Title: rpoB – DNA-directed RNA polymerase subunit beta in Bordetella pertussis

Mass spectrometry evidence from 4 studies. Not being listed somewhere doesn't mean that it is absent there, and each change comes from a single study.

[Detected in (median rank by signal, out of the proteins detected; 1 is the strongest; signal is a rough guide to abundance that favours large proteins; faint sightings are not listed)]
* cultured cells: rank 130 of 1500 (4 studies, 110 to 300)

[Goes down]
* JN1 rplN 5'-UTR mutant vs wild type — Bordetella pertussis Tohama I bacterial cells grown in Stainer-Scholte medium — 2.1× (n=3)
* JN1 rplN 5'-UTR mutant vs wild type — TCA-precipitated culture supernatant of Bordetella pertussis Tohama I grown in Stainer-Scholte medium — 1.7× (n=3)